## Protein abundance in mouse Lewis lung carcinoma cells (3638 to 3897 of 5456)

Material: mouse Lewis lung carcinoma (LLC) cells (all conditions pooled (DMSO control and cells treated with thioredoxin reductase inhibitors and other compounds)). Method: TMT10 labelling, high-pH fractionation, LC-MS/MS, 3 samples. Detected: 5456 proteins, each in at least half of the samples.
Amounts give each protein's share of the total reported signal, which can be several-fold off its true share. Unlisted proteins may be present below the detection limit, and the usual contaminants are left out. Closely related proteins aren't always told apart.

gene	name	abundance (ppm)	found in
Rtf2	Replication termination factor 2	44	3/3
Emilin1	EMILIN-1	44	3/3
Stom	Stomatin	44	3/3
Oxr1	Oxidation resistance protein 1	44	3/3
Npm3	Nucleoplasmin-3	44	3/3
Syn1	Synapsin-1	44	3/3
Gcc2	GRIP and coiled-coil domain-containing protein 2	44	3/3
Chkb	Choline/ethanolamine kinase	44	3/3
Mien1	Migration and invasion enhancer 1	44	3/3
Adh7	All-trans-retinol dehydrogenase [NAD(+)] ADH7	44	3/3
Prepl	Prolyl endopeptidase-like	44	3/3
Lsm8	U6 snRNA-associated Sm-like protein LSm8	44	3/3
Dhx33	ATP-dependent RNA helicase DHX33	44	3/3
Ntpcr	Cancer-related nucleoside-triphosphatase homolog	44	3/3
Cdc42bpa	Serine/threonine-protein kinase MRCK alpha	44	3/3
Pvr	Poliovirus receptor	44	3/3
Cavin3	Caveolae-associated protein 3	44	3/3
Rpp38	Ribonuclease P protein subunit p38	44	3/3
Tor2a	Torsin-2A	44	3/3
Pqbp1	Polyglutamine-binding protein 1	44	3/3
Cog6	Conserved oligomeric Golgi complex subunit 6	44	3/3
Aen	Apoptosis-enhancing nuclease	44	3/3
Bckdhb	2-oxoisovalerate dehydrogenase subunit beta, mitochondrial	44	3/3
Echdc1	Ethylmalonyl-CoA decarboxylase	44	3/3
Golga4	Golgin subfamily A member 4	44	3/3
Pcgf2	Polycomb group RING finger protein 2	44	3/3
Rad23a	UV excision repair protein RAD23 homolog A	44	3/3
Acp2	Lysosomal acid phosphatase	43	3/3
Dynlt1	Dynein light chain Tctex-type 1	43	3/3
Slc38a4	Sodium-coupled neutral amino acid transporter 4	43	3/3
Adam9	Disintegrin and metalloproteinase domain-containing protein 9	43	3/3
Nptx1	Neuronal pentraxin-1	43	3/3
Polr1f	DNA-directed RNA polymerase I subunit RPA43	43	3/3
Lrig1	Leucine-rich repeats and immunoglobulin-like domains protein 1	43	3/3
Celf2	CUGBP Elav-like family member 2	43	3/3
Klc4	Kinesin light chain 4	43	3/3
Prkrip1	PRKR-interacting protein 1	43	3/3
Stim1	Stromal interaction molecule 1	43	3/3
Znf512	Zinc finger protein 512	43	3/3
Dpp7	Dipeptidyl peptidase 2	43	3/3
Smyd3	Histone-lysine N-methyltransferase SMYD3	43	3/3
Frmd8	FERM domain-containing protein 8	43	3/3
Smtn	Smoothelin	43	3/3
Tmco1	Calcium load-activated calcium channel	43	3/3
Hacd2	Very-long-chain (3R)-3-hydroxyacyl-CoA dehydratase 2	43	3/3
Otud6b	Deubiquitinase OTUD6B	43	3/3
Pcyt2	Ethanolamine-phosphate cytidylyltransferase	43	3/3
Sil1	Nucleotide exchange factor SIL1	43	3/3
Trappc12	Trafficking protein particle complex subunit 12	43	3/3
Prune2	Protein prune homolog 2	43	3/3
Pten	Phosphatidylinositol 3,4,5-trisphosphate 3-phosphatase and dual-specificity protein phosphatase PTEN	43	3/3
Commd5	COMM domain-containing protein 5	43	3/3
Cnot7	CCR4-NOT transcription complex subunit 7	43	3/3
Mrps24	Small ribosomal subunit protein uS3m	43	3/3
Castor2	Cytosolic arginine sensor for mTORC1 subunit 2	43	2/3
Cotl1	Coactosin-like protein	42	3/3
Psmd10	26S proteasome non-ATPase regulatory subunit 10	42	3/3
Nek6	Serine/threonine-protein kinase Nek6	42	3/3
Fosl2	Fos-related antigen 2	42	3/3
Aldh16a1	Aldehyde dehydrogenase family 16 member A1	42	3/3
Mbd2	Methyl-CpG-binding domain protein 2	42	3/3
Cyb5a	Cytochrome b5	42	3/3
Carhsp1	Calcium-regulated heat stable protein 1	42	3/3
Tacc1	Transforming acidic coiled-coil-containing protein 1	42	3/3
Rbpms2	RNA-binding protein with multiple splicing 2	42	3/3
Chmp2a	Charged multivesicular body protein 2a	42	3/3
Senp3	Sentrin-specific protease 3	42	3/3
Gins4	DNA replication complex GINS protein SLD5	42	3/3
Ift140	Intraflagellar transport protein 140 homolog	42	3/3
Mrpl18	Large ribosomal subunit protein uL18m	42	3/3
Saraf	Store-operated calcium entry-associated regulatory factor	42	3/3
Pip4p1	Type 1 phosphatidylinositol 4,5-bisphosphate 4-phosphatase	42	3/3
Trim24	Transcription intermediary factor 1-alpha	42	3/3
Osbpl11	Oxysterol-binding protein-related protein 11	42	3/3
Ddt	D-dopachrome decarboxylase	42	3/3
Nosip	Nitric oxide synthase-interacting protein	42	3/3
Edem3	ER degradation-enhancing alpha-mannosidase-like protein 3	42	3/3
Adam10	Disintegrin and metalloproteinase domain-containing protein 10	42	3/3
Cnot8	CCR4-NOT transcription complex subunit 8	42	3/3
Ints6	Integrator complex subunit 6	42	3/3
Swi5	DNA repair protein SWI5 homolog	42	3/3
Arhgap21	Rho GTPase-activating protein 21	42	3/3
Ngef	Ephexin-1	42	3/3
Diaph2	Protein diaphanous homolog 2	42	3/3
Lipt1	Lipoyl amidotransferase LIPT1, mitochondrial	42	3/3
Map2k2	Dual specificity mitogen-activated protein kinase kinase 2	42	3/3
Maged1	Melanoma-associated antigen D1	42	3/3
Nxt1	NTF2-related export protein 1	42	3/3
Ric8a	Chaperone Ric-8A	42	3/3
Nudt3	Diphosphoinositol polyphosphate phosphohydrolase 1	42	3/3
Fcsk	L-fucose kinase	42	3/3
Wasf1	Actin-binding protein WASF1	42	3/3
Pex11b	Peroxisomal membrane protein 11B	42	3/3
Atp6v1d	V-type proton ATPase subunit D	42	3/3
Dcp2	m7GpppN-mRNA hydrolase	41	3/3
Fcho2	F-BAR domain only protein 2	41	3/3
Trmt11	tRNA (guanine(10)-N(2))-methyltransferase TRMT11	41	3/3
Tex30	Testis-expressed protein 30	41	3/3
Arhgap31	Rho GTPase-activating protein 31	41	3/3
Aftph	Aftiphilin	41	3/3
Ydjc	Carbohydrate deacetylase	41	3/3
Lmf1	Lipase maturation factor 1	41	3/3
Ndc80	Kinetochore protein NDC80 homolog	41	3/3
Sipa1	Signal-induced proliferation-associated protein 1	41	3/3
Ccnd1	G1/S-specific cyclin-D1	41	3/3
Pbk	Lymphokine-activated killer T-cell-originated protein kinase	41	3/3
Ociad2	OCIA domain-containing protein 2	41	3/3
Abitram	Protein Abitram	41	3/3
Rps6ka4	Ribosomal protein S6 kinase alpha-4	41	3/3
Mpi	Mannose-6-phosphate isomerase	41	3/3
Rmdn1	Regulator of microtubule dynamics protein 1	41	3/3
Rapgef2	Rap guanine nucleotide exchange factor 2	41	3/3
Alkbh3	Alpha-ketoglutarate-dependent dioxygenase alkB homolog 3	41	3/3
Kif20a	Kinesin-like protein KIF20A	41	3/3
Pgpep1	Pyroglutamyl-peptidase 1	41	3/3
Rasa4	Ras GTPase-activating protein 4	41	3/3
Poglut2	Protein O-glucosyltransferase 2	41	3/3
Rere	Arginine-glutamic acid dipeptide repeats protein	41	3/3
Keap1	Kelch-like ECH-associated protein 1	41	3/3
Sumf2	Inactive C-alpha-formylglycine-generating enzyme 2	41	3/3
B4galt1	Beta-1,4-galactosyltransferase 1	41	3/3
Sirt1	NAD-dependent protein deacetylase sirtuin-1	41	3/3
Mphosph8	M-phase phosphoprotein 8	41	3/3
Taf5	Transcription initiation factor TFIID subunit 5	41	3/3
Helz	Probable helicase with zinc finger domain	41	3/3
Scaf1	Splicing factor, arginine/serine-rich 19	41	3/3
Rabepk	Rab9 effector protein with kelch motifs	41	3/3
Dda1	DET1- and DDB1-associated protein 1	41	3/3
Wdr45b	WD repeat domain phosphoinositide-interacting protein 3	41	3/3
Dmap1	DNA methyltransferase 1-associated protein 1	41	3/3
Klhl9/Klhl13	Kelch-like protein 9	40	3/3
Oxnad1	Oxidoreductase NAD-binding domain-containing protein 1	40	3/3
Nubp1	Cytosolic Fe-S cluster assembly factor NUBP1	40	3/3
Xxylt1	Xyloside xylosyltransferase 1	40	3/3
Mxra7	Matrix-remodeling-associated protein 7	40	3/3
Smap2	Stromal membrane-associated protein 2	40	3/3
Lyrm4	LYR motif-containing protein 4	40	3/3
Zmat2	Zinc finger matrin-type protein 2	40	3/3
Frs2	Fibroblast growth factor receptor substrate 2	40	3/3
Nme4	Nucleoside diphosphate kinase, mitochondrial	40	3/3
Fabp4	Fatty acid-binding protein, adipocyte	40	3/3
Nr2f2/Nr2f1	COUP transcription factor 2	40	3/3
Rabgap1l	Rab GTPase-activating protein 1-like	40	3/3
Ppp6r1	Serine/threonine-protein phosphatase 6 regulatory subunit 1	40	3/3
Ilvbl	2-hydroxyacyl-CoA lyase 2	40	3/3
Bag4	BAG family molecular chaperone regulator 4	40	3/3
Cd2bp2	CD2 antigen cytoplasmic tail-binding protein 2	40	3/3
Ppp4c	Serine/threonine-protein phosphatase 4 catalytic subunit	40	3/3
Creb1	Cyclic AMP-responsive element-binding protein 1	40	3/3
Ccs	Copper chaperone for superoxide dismutase	40	3/3
Cdkn2aipnl	CDKN2AIP N-terminal-like protein	40	3/3
Cnot4	CCR4-NOT transcription complex subunit 4	40	3/3
Ggcx	Vitamin K-dependent gamma-carboxylase	40	3/3
Frmd6	FERM domain-containing protein 6	40	3/3
Map7d1	MAP7 domain-containing protein 1	40	3/3
Crip1	Cysteine-rich protein 1	40	3/3
Exosc4	Exosome complex component RRP41	40	3/3
Naga	Alpha-N-acetylgalactosaminidase	40	3/3
Mrpl14	Large ribosomal subunit protein uL14m	40	3/3
Pacsin3	Protein kinase C and casein kinase II substrate protein 3	40	3/3
Llgl1	Lethal(2) giant larvae protein homolog 1	40	3/3
Ttf2	Transcription termination factor 2	40	3/3
Wipi1	WD repeat domain phosphoinositide-interacting protein 1	40	3/3
Ddr2	Discoidin domain-containing receptor 2	40	3/3
Gpatch4	G patch domain-containing protein 4	39	3/3
Arl2bp	ADP-ribosylation factor-like protein 2-binding protein	39	3/3
Yeats4	YEATS domain-containing protein 4	39	3/3
Ralgapb	Ral GTPase-activating protein subunit beta	39	3/3
Ndufb4	NADH dehydrogenase [ubiquinone] 1 beta subcomplex subunit 4	39	3/3
Cda	Cytidine deaminase	39	3/3
Kdm2a	Lysine-specific demethylase 2A	39	3/3
Gins3	DNA replication complex GINS protein PSF3	39	3/3
Cdc123	Translation initiation factor eIF2 assembly protein	39	3/3
Fbxo4	F-box only protein 4	39	3/3
Q922M7	Ashwin	39	3/3
Strbp	Spermatid perinuclear RNA-binding protein	39	3/3
Tle3	Transducin-like enhancer protein 3	39	3/3
Vps18	Vacuolar protein sorting-associated protein 18 homolog	39	3/3
Hddc2	5'-deoxynucleotidase HDDC2	39	3/3
Mrpl21	Large ribosomal subunit protein bL21m	39	3/3
Commd1	COMM domain-containing protein 1	39	3/3
Rnaset2b/Rnaset2a	Ribonuclease T2-B	39	3/3
Ndufb6	NADH dehydrogenase [ubiquinone] 1 beta subcomplex subunit 6	39	3/3
Nipsnap1	Protein NipSnap homolog 1	39	3/3
Spast	Spastin	39	3/3
Manba	Beta-mannosidase	39	3/3
Maob	Amine oxidase [flavin-containing] B	39	3/3
Fam76b	Protein FAM76B	39	3/3
Pfdn4	Prefoldin subunit 4	39	3/3
Rabl6	Rab-like protein 6	39	3/3
Jmjd1c	Probable JmjC domain-containing histone demethylation protein 2C	39	3/3
Elp5	Elongator complex protein 5	39	3/3
Ankzf1	tRNA endonuclease ANKZF1	39	3/3
Ehmt1	Histone-lysine N-methyltransferase EHMT1	39	3/3
Hdac5	Histone deacetylase 5	39	2/3
Prrx1	Paired mesoderm homeobox protein 1	39	3/3
Kdelr1/Kdelr2/Kdelr3	ER lumen protein-retaining receptor 1	39	3/3
Mrpl34	Large ribosomal subunit protein bL34m	39	3/3
Pxdn	Peroxidasin homolog	39	3/3
Tdrd7	Tudor domain-containing protein 7	39	3/3
Tefm	Transcription elongation factor, mitochondrial	38	3/3
Col4a1	Collagen alpha-1(IV) chain	38	3/3
Ube2j1	Ubiquitin-conjugating enzyme E2 J1	38	3/3
Ptrhd1	Putative peptidyl-tRNA hydrolase PTRHD1	38	3/3
Ndufa11	NADH dehydrogenase [ubiquinone] 1 alpha subcomplex subunit 11	38	3/3
Dohh	Deoxyhypusine hydroxylase	38	3/3
Cwf19l2	CWF19-like protein 2	38	3/3
Stx6	Syntaxin-6	38	3/3
Rnf123	E3 ubiquitin-protein ligase RNF123	38	3/3
Tmem97	Sigma intracellular receptor 2	38	3/3
Orc3	Origin recognition complex subunit 3	38	3/3
Gyg1	Glycogenin-1	38	3/3
Arhgef18	Rho guanine nucleotide exchange factor 18	38	3/3
Uck1	Uridine-cytidine kinase 1	38	3/3
Tdp1	Tyrosyl-DNA phosphodiesterase 1	38	3/3
Bcar1	Breast cancer anti-estrogen resistance protein 1	38	3/3
Prkce/Prkch	Protein kinase C epsilon type	38	3/3
Bmp1	Bone morphogenetic protein 1	38	3/3
Atp6v1f	V-type proton ATPase subunit F	38	3/3
Use1	Vesicle transport protein USE1	38	3/3
Cers6	Ceramide synthase 6	38	3/3
Mecp2	Methyl-CpG-binding protein 2	38	3/3
Hmmr	Hyaluronan mediated motility receptor	38	3/3
Relch	RAB11-binding protein RELCH	38	3/3
Grk2	Beta-adrenergic receptor kinase 1	38	3/3
Pdzd11	PDZ domain-containing protein 11	38	3/3
Zmym2	Zinc finger MYM-type protein 2	38	3/3
Lrba	Lipopolysaccharide-responsive and beige-like anchor protein	37	3/3
Sars2	Serine--tRNA ligase, mitochondrial	37	3/3
Morf4l1	Mortality factor 4-like protein 1	37	3/3
Pcbd2	Pterin-4-alpha-carbinolamine dehydratase 2	37	3/3
Tbrg1	Transforming growth factor beta regulator 1	37	3/3
Sacs	Sacsin	37	3/3
Cep97	Centrosomal protein of 97 kDa	37	3/3
Prpf18	Pre-mRNA-splicing factor 18	37	3/3
Creld1	Protein disulfide isomerase Creld1	37	3/3
Steap1	STEAP1 protein	37	3/3
Toe1	Target of EGR1 protein 1	37	3/3
Ube2c	Ubiquitin-conjugating enzyme E2 C	37	3/3
Atg4b	Cysteine protease ATG4B	37	3/3
Smn1	Survival motor neuron protein	37	3/3
Rap2c	Ras-related protein Rap-2c	37	3/3
Dnah2	Dynein axonemal heavy chain 2	37	3/3
Q3U6N9	UPF0488 protein C8orf33 homolog	37	2/3
R3hdm1	R3H domain containing 1	37	3/3
Cst3	Cystatin-C	37	3/3
Ado	2-aminoethanethiol dioxygenase	37	3/3
Aurkb	Aurora kinase B	37	3/3
Kgd4	Alpha-ketoglutarate dehydrogenase component 4	37	3/3
Rex1bd	Required for excision 1-B domain-containing protein	37	3/3
Appl1	DCC-interacting protein 13-alpha	37	3/3
Pkn1	Serine/threonine-protein kinase N1	37	3/3
Fbxo30	F-box only protein 30	37	3/3
Pdrg1	p53 and DNA damage-regulated protein 1	37	3/3
Tollip	Toll-interacting protein	37	3/3
Nacc1	Nucleus accumbens-associated protein 1	37	3/3
Ttc33	Tetratricopeptide repeat protein 33	37	3/3
Uqcrh	Cytochrome b-c1 complex subunit 6, mitochondrial	37	3/3
Vps52	Vacuolar protein sorting-associated protein 52 homolog	37	3/3
Sap30	Histone deacetylase complex subunit SAP30	37	3/3